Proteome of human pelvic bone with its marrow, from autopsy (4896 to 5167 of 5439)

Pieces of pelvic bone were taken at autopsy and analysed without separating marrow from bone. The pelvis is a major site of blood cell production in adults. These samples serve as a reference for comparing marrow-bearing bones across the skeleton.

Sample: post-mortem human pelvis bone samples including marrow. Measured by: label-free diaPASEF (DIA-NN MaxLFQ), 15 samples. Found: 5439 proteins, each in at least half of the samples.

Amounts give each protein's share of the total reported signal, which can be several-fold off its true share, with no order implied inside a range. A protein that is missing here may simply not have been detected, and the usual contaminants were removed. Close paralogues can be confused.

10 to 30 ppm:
ADP-ribosylation factor GTPase-activating protein 1 (ARFGAP1); Bridging integrator 3 (BIN3); Caveolin-2 (CAV2); Casein kinase I isoform gamma-3 (CSNK1G3); Drebrin (DBN1); Folliculin (FLCN); FAD-dependent oxidoreductase domain-containing protein 1 (FOXRED1); N-acetylgalactosaminyltransferase 7 (GALNT7); Glutathione hydrolase 1 proenzyme (GGT1); Headcase protein homolog (HECA); Inactive hydroxysteroid dehydrogenase-like protein 1 (HSDL1); Interferon regulatory factor 2 (IRF2); Influenza virus NS1A-binding protein (IVNS1ABP); Alpha-ketoglutarate dehydrogenase component 4 (KGD4); Multiple C2 and transmembrane domain-containing protein 2 (MCTP2); Large ribosomal subunit protein uL3m (MRPL3); Protein NDRG2 (NDRG2); Nucleolar protein 11 (NOL11); Esterase OVCA2 (OVCA2); Liprin-alpha-1 (PPFIA1); Cytospin-A (SPECC1L); Phosphatidate cytidylyltransferase, mitochondrial (TAMM41); TNFAIP3-interacting protein 1 (TNIP1); Torsin-3A (TOR3A); E3 ubiquitin-protein ligase TRIM38 (TRIM38); WD repeat-containing protein 46 (WDR46); Zinc finger MYND domain-containing protein 11 (ZMYND11).

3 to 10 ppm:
4-aminobutyrate aminotransferase, mitochondrial (ABAT); Multidrug resistance-associated protein 1 (ABCC1); ATP-binding cassette sub-family D member 1 (ABCD1); Acyl-CoA synthetase short-chain family member 3, mitochondrial (ACSS3); Proteasomal ubiquitin receptor ADRM1 (ADRM1); Ferroptosis suppressor protein 1 (AIFM2); A-kinase anchor protein 7 isoform gamma (AKAP7); Ankyrin repeat and LEM domain-containing protein 2 (ANKLE2); Serine/threonine-protein phosphatase 6 regulatory ankyrin repeat subunit A (ANKRD28); AP-5 complex subunit zeta-1 (AP5Z1); ADP-ribosylation factor GTPase-activating protein 3 (ARFGAP3); Armadillo repeat-containing X-linked protein 3 (ARMCX3); Cysteine protease ATG4A (ATG4A); Autophagy protein 5 (ATG5); ATPase inhibitor, mitochondrial (ATP5IF1); Copper-transporting ATPase 1 (ATP7A); Attractin (ATRN); Bromodomain adjacent to zinc finger domain protein 2A (BAZ2A); BCAS3 microtubule associated cell migration factor (BCAS3); Integrator complex assembly factor BRAT1 (BRAT1); Biotinidase (BTD); Uncharacterized protein C11orf98 (C11orf98); UPF0598 protein C8orf82 (C8orf82); Voltage-dependent L-type calcium channel subunit beta-1 (CACNB1); Caspase recruitment domain-containing protein 9 (CARD9); Cell surface glycoprotein CD200 receptor 1 (CD200R1); T-cell surface glycoprotein CD3 epsilon chain (CD3E).
T-cell surface glycoprotein CD4 (CD4); B-cell differentiation antigen CD72 (CD72); Cyclin-dependent kinase 13 (CDK13/CDK12); Cyclin-dependent kinase 19 (CDK19); CDK5 regulatory subunit-associated protein 2 (CDK5RAP2); Phosphatidate cytidylyltransferase 2 (CDS2); CCAAT/enhancer-binding protein zeta (CEBPZ); Centromere protein K (CENPK); Centromere protein X (CENPX); Centrosomal protein of 131 kDa (CEP131); Centrosomal protein 43 (CEP43); Cilia- and flagella-associated protein 45 (CFAP45); Chromatin assembly factor 1 subunit B (CHAF1B); Chromodomain-helicase-DNA-binding protein 1 (CHD1); CLIP-associating protein 2 (CLASP2/CLASP1); Chloride channel CLIC-like protein 1 (CLCC1); Chloride intracellular channel protein 6 (CLIC6); Dual specificity protein kinase CLK2 (CLK2); Bis(monoacylglycero)phosphate synthase CLN5 (CLN5); Citramalyl-CoA lyase, mitochondrial (CLYBL); C-Maf-inducing protein (CMIP); CCR4-NOT transcription complex subunit 11 (CNOT11); CCR4-NOT transcription complex subunit 6-like (CNOT6L); Conserved oligomeric Golgi complex subunit 2 (COG2); Conserved oligomeric Golgi complex subunit 8 (COG8); Coenzyme Q-binding protein COQ10 homolog B, mitochondrial (COQ10B); Cytoplasmic polyadenylation element-binding protein 4 (CPEB4).
CREB-binding protein (CREBBP); Protein disulfide isomerase CRELD1 (CRELD1); Macrophage colony-stimulating factor 1 receptor (CSF1R); Cathepsin W (CTSW); DDB1- and CUL4-associated factor 5 (DCAF5); mRNA-decapping enzyme 1A (DCP1A); Probable ATP-dependent RNA helicase DDX60 (DDX60); Defensin alpha 4 (DEFA4); Disco-interacting protein 2 homolog A (DIP2A); Disks large homolog 1 (DLG1); ATP synthase subunit s, mitochondrial (DMAC2L); DmX-like protein 1 (DMXL1); Dolichyldiphosphatase 1 (DOLPP1); Desmoplakin (DSP); Dymeclin (DYM); Enhancer of mRNA-decapping protein 3 (EDC3); eIF-2-alpha kinase GCN2 (EIF2AK4); Ribosomal RNA small subunit methyltransferase NEP1 (EMG1); Ectopic P granules protein 5 homolog (EPG5); Bifunctional epoxide hydrolase 2 (EPHX2); EPM2A-interacting protein 1 (EPM2AIP1); Epsin-1 (EPN1); Ergosterol biosynthetic protein 28 homolog (ERG28); Exosome complex component CSL4 (EXOSC1); Constitutive coactivator of peroxisome proliferator-activated receptor gamma (FAM120B); Protein FAM234A (FAM234A); FYVE, RhoGEF and PH domain-containing protein 2 (FGD2).
FYVE, RhoGEF and PH domain-containing protein 4 (FGD4); FGGY carbohydrate kinase domain-containing protein (FGGY); Flavin-containing monooxygenase 3 (FMO3); Folylpolyglutamate synthase, mitochondrial (FPGS); UAP56-interacting factor (FYTTD1); ADP-ribosylation factor-binding protein GGA1 (GGA1); Guanine nucleotide-binding protein subunit alpha-15 (GNA15); Golgin subfamily A member 5 (GOLGA5); Glycerol-3-phosphate acyltransferase 3 (GPAT3); Glycerophosphocholine phosphodiesterase GPCPD1 (GPCPD1); Phosphatidylinositol-glycan-specific phospholipase D (GPLD1); Glucoside xylosyltransferase 1 (GXYLT1); Granzyme M (GZMM); HEAT repeat-containing protein 3 (HEATR3); HEAT repeat-containing protein 5B (HEATR5B); Probable E3 ubiquitin-protein ligase HECTD4 (HECTD4); Hyaluronan mediated motility receptor (HMMR); Heat shock 70 kDa protein 4L (HSPA4L); Serine protease HTRA1 (HTRA1); Protein-S-isoprenylcysteine O-methyltransferase (ICMT); Interleukin-17 receptor A (IL17RA); Phosphatidylinositol 3,4,5-trisphosphate 5-phosphatase 2 (INPPL1); Integrator complex subunit 14 (INTS14); Integrator complex subunit 5 (INTS5); Integrator complex subunit 9 (INTS9); Iron-responsive element-binding protein 2 (IREB2); Intersectin-1 (ITSN1).
Tyrosine-protein kinase JAK2 (JAK2); Intermediate conductance calcium-activated potassium channel protein 4 (KCNN4); Kinesin-like protein KIF13B (KIF13B); Kinesin-like protein KIF1B (KIF1B); Leucine-rich repeat and WD repeat-containing protein 1 (LRWD1); Large subunit GTPase 1 homolog (LSG1); Protein LSM14 homolog B (LSM14B); Protein LTV1 homolog (LTV1); Melanoma-associated antigen D2 (MAGED2); Mitogen-activated protein kinase kinase kinase kinase 2 (MAP4K2); Mitogen-activated protein kinase kinase kinase kinase 5 (MAP4K5); Microtubule-associated serine/threonine-protein kinase 3 (MAST3); Malonyl-CoA-acyl carrier protein transacylase, mitochondrial (MCAT); Mitochondrial calcium uniporter regulator 1 (MCUR1); Mediator of RNA polymerase II transcription subunit 18 (MED18); Mediator of RNA polymerase II transcription subunit 30 (MED30); Methylated-DNA--protein-cysteine methyltransferase (MGMT); GATOR2 complex protein MIOS (MIOS); Mannose-6-phosphate isomerase (MPI); rRNA methyltransferase 3, mitochondrial (MRM3); Large ribosomal subunit protein uL2m (MRPL2); Large ribosomal subunit protein uL30m (MRPL30); Large ribosomal subunit protein mL55 (MRPL55); Translation initiation factor IF-2, mitochondrial (MTIF2); Mitotic-spindle organizing protein 2B (MZT2B/MZT2A); N-alpha-acetyltransferase 20 (NAA20); Nectin-1 (NECTIN1).
Nectin-2 (NECTIN2); Nuclear factor 1 C-type (NFIC/NFIA/NFIX); Nuclear factor NF-kappa-B p100 subunit (NFKB2); Nischarin (NISCH); Histone-lysine N-methyltransferase NSD3 (NSD3); Protein FAN (NSMAF); Kinetochore protein Nuf2 (NUF2); Inositol polyphosphate 5-phosphatase OCRL (OCRL); Outer dense fiber protein 2 (ODF2); Protein odr-4 homolog (ODR4); Origin recognition complex subunit 3 (ORC3); Origin recognition complex subunit 5 (ORC5); OTU domain-containing protein 5 (OTUD5); Phosphofurin acidic cluster sorting protein 2 (PACS2); Paralemmin-1 (PALM); PALM2-AKAP2 fusion protein (PALM2AKAP2); Probable proline--tRNA ligase, mitochondrial (PARS2); PAS domain-containing serine/threonine-protein kinase (PASK); All trans-polyprenyl-diphosphate synthase PDSS2 (PDSS2); Peroxisomal biogenesis factor 3 (PEX3); Phosphoethanolamine/phosphocholine phosphatase (PHOSPHO1); Phosphatidylinositol 4-kinase beta (PI4KB); PRKCA-binding protein (PICK1); Piezo-type mechanosensitive ion channel component 1 (PIEZO1); Phosphatidylinositol 4,5-bisphosphate 3-kinase catalytic subunit beta isoform (PIK3CB); Type 1 phosphatidylinositol 4,5-bisphosphate 4-phosphatase (PIP4P1); Type 2 phosphatidylinositol 4,5-bisphosphate 4-phosphatase (PIP4P2).
1-phosphatidylinositol 4,5-bisphosphate phosphodiesterase delta-1 (PLCD1); Pleckstrin homology domain-containing family A member 5 (PLEKHA5); Phospholipid transfer protein (PLTP); Polyamine-modulated factor 1 (PMF1); DNA-directed RNA polymerase I subunit RPA49 (POLR1E); DNA-directed RNA polymerase III subunit RPC1 (POLR3A); Peptidyl-prolyl cis-trans isomerase C (PPIC); Serine/threonine-protein phosphatase 2B catalytic subunit gamma isoform (PPP3CC); Prolyl endopeptidase-like (PREPL); Vitamin K-dependent protein Z (PROZ); Poliovirus receptor (PVR); PX domain-containing protein kinase-like protein (PXK); Ras-related protein Rab-12 (RAB12); Ras-related protein Ral-A (RALA); Rap1 GTPase-activating protein 2 (RAP1GAP2); Retinoic acid receptor responder protein 2 (RARRES2); RAS guanyl-releasing protein 4 (RASGRP4); RNA-binding protein 26 (RBM26); RNA-binding protein 47 (RBM47); 2-iminobutanoate/2-iminopropanoate deaminase (RIDA); RAD50-interacting protein 1 (RINT1); Regulator of MON1-CCZ1 complex (RMC1); E3 ubiquitin-protein ligase RNF114 (RNF114); Putative RNA polymerase II subunit B1 CTD phosphatase RPAP2 (RPAP2); Ribosomal protein S6 kinase beta-2 (RPS6KB2); RWD domain-containing protein 4 (RWDD4); Protein SAAL1 (SAAL1).
Stearoyl-CoA desaturase (SCD); Scinderin (SCIN); Secernin-3 (SCRN3); Selenoprotein M (SELENOM); Selenoprotein S (SELENOS); Semaphorin-4A (SEMA4A); Sentrin-specific protease 3 (SENP3); SH3 domain-binding protein 5-like (SH3BP5L); Solute carrier family 12 member 9 (SLC12A9); Adenosine 3'-phospho 5'-phosphosulfate transporter 1 (SLC35B2); SWI/SNF-related matrix-associated actin-dependent regulator of chromatin subfamily A-like protein 1 (SMARCAL1); SWI/SNF-related matrix-associated actin-dependent regulator of chromatin subfamily B member 1 (SMARCB1); SWI/SNF-related matrix-associated actin-dependent regulator of chromatin subfamily D member 1 (SMARCD1); Sorbin and SH3 domain-containing protein 1 (SORBS1); SRSF protein kinase 2 (SRPK2); Serine/threonine-protein kinase 38-like (STK38L); Syntaxin-17 (STX17); Sulfotransferase 1B1 (SULT1B1); Surfeit locus protein 6 (SURF6); Synapse-associated protein 1 (SYAP1); Transcription initiation factor TFIID subunit 2 (TAF2); TBC1 domain family member 22B (TBC1D22B); TBC1 domain family member 25 (TBC1D25); Transforming growth factor beta-1-induced transcript 1 protein (TGFB1I1); Fructose-2,6-bisphosphatase TIGAR (TIGAR); Transmembrane protein 87A (TMEM87A); Transmembrane protein with metallophosphoesterase domain (TMPPE).
Protein O-mannosyl-transferase TMTC3 (TMTC3); Tumor necrosis factor ligand superfamily member 13 (TNFSF13); Targeting protein for Xklp2 (TPX2); TNF receptor-associated factor 6 (TRAF6); Trafficking protein particle complex subunit 2 (TRAPPC2/TRAPPC2B); E3 ubiquitin-protein ligase TRIM11 (TRIM11); Transcription intermediary factor 1-alpha (TRIM24); E3 ubiquitin-protein ligase TRIM56 (TRIM56); TRIO and F-actin-binding protein (TRIOBP); tRNA (adenine(58)-N(1))-methyltransferase catalytic subunit TRMT61A (TRMT61A); TSC22 domain family protein 4 (TSC22D4); Non-receptor tyrosine-protein kinase TYK2 (TYK2); Ubiquitin-conjugating enzyme E2 Q1 (UBE2Q1); Ubiquitin conjugation factor E4 B (UBE4B); UBX domain-containing protein 4 (UBXN4); Ubiquitin-conjugating enzyme E2 variant 3 (UEVLD); U3 small nucleolar RNA-associated protein 18 homolog (UTP18); Vezatin (VEZT); Vacuolar ATPase assembly protein VMA12 (VMA12); pre-mRNA 3' end processing protein WDR33 (WDR33); WD repeat-containing protein 36 (WDR36); Wee1-like protein kinase (WEE1); YEATS domain-containing protein 4 (YEATS4); Zinc finger CCCH domain-containing protein 7A (ZC3H7A); Zinc finger CCHC domain-containing protein 8 (ZCCHC8); Zinc finger FYVE domain-containing protein 1 (ZFYVE1); Zinc finger MYM-type protein 2 (ZMYM2).
Zinc finger protein 131 (ZNF131); Protein zwilch homolog (ZWILCH).